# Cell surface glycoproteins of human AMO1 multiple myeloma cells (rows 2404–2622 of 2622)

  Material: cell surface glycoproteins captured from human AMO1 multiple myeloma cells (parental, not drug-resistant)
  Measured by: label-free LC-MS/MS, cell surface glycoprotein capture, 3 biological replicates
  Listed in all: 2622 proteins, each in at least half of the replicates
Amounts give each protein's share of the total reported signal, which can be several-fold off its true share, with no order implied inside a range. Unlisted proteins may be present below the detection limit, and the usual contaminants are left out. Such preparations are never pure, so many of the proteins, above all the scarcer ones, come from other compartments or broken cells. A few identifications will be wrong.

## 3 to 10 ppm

  AASS
  ABCB6
  ACAP2
  ACSF2
  ACSL1
  ACVR1
  AFTPH
  AK2
  AKAP17A
  ALDH5A1
  ALG11
  ANAPC2
  ANXA5
  ARL6IP4
  ASCC2
  ATAD2
  ATAD5
  AVL9
  B3GAT3
  B4GALT7
  BAZ1A
  BCAS2
  BRCC3
  BRD2
  CABLES2
  CAPNS1
  CAPRIN1
  CARS1
  CCM2
  CCPG1
  CD320
  CDON
  CHCHD6
  CHST12
  CHUK
  CISD2
  CLN3
  CMPK1
  CNOT6L
  CORO1C
  CSK
  CYP51A1
  DEF6
  DGLUCY
  DOCK8
  DSP
  ELL
  ELMO1
  ELOVL1
  EML2
  EPHB2
  ERCC6L
  ESF1
  ETF1
  EXOC5
  EXOC8
  FAM171A2
  FAM98A
  FDFT1
  FKBP15
  FMR1
  GET4
  GLA
  GNB2
  GOLGA2
  GPR107
  GTPBP10
  GXYLT1
  HDAC3
  HDDC2
  HEXA
  HIGD1A
  HMGCL
  HPS6
  HSPA14
  HTT
  ICMT
  IDH2
  IDI1
  IGBP1
  IL1RAP
  IL21R
  INF2
  ITFG1
  ITGA5
  JUP
  KAT8
  KDM5B
  KIAA0319L
  KRI1
  LAP3
  LDAH
  LPGAT1
  LTV1
  MAGED1
  MAN2B1
  MAP3K4
  MAT2B
  MCM3AP
  MEN1
  METTL17
  MFSD8
  MIA2
  MIA3
  MIOS
  MMAB
  MME
  MMGT1
  MMTAG2
  MPI
  MRPL57
  MTF2
  MTO1
  MYORG
  NBN
  NF1
  NGDN
  NLN
  NRBP1
  NRP2
  NUBP2
  NUCB2
  OLA1
  ORC1
  PARS2
  PBDC1
  PBXIP1
  PCYT1A
  PGD
  PGRMC2
  PHC3
  PHF10
  PLK1
  PLXNB1
  PLXND1
  POGLUT1
  POLA1
  PPIP5K2/PPIP5K1
  PPP2R5D
  PRDX5
  PRKAA1
  PRKAR2A
  PRKCB
  PRKD3
  PSAP
  PSME3
  PWP2
  QRICH1
  RAB5B
  RAC1/RAC3
  RBM26
  RCC1
  RICTOR
  RIOK2
  RMDN3
  RNF113A
  RPS15
  RRAGA/RRAGB
  RRM2
  RTF2
  RTRAF
  SCAF1
  SCAMP2
  SEC22B
  SEC24B
  SEMA4D
  SETD1A
  SGCE
  SGPL1
  SLC27A4
  SLC9A6
  SMARCAL1
  SMARCD1
  STX4
  STXBP3
  TCF12
  TCIRG1
  TENT2
  TGFBR1
  THADA
  THAP11
  THNSL1
  THOC6
  TIAL1
  TMEM106B
  TMEM63C
  TNS3
  TOE1
  TOLLIP
  TONSL
  TPP1
  TPST2
  TRAFD1
  TRAM2
  TRMT1
  TUBGCP6
  TXNDC15
  UBE2O
  UFSP2
  UNC93B1
  VARS2
  VPS18
  VPS26B
  VPS29
  WDHD1
  WDR36
  WRNIP1
  XRN1
  YWHAH
  ZFP91
  ZNF316
  ZNF592
  ZNF644

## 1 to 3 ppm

  CPT2
  FOCAD
  KANSL2
  SEC61G
  SRPK2
  TRIM27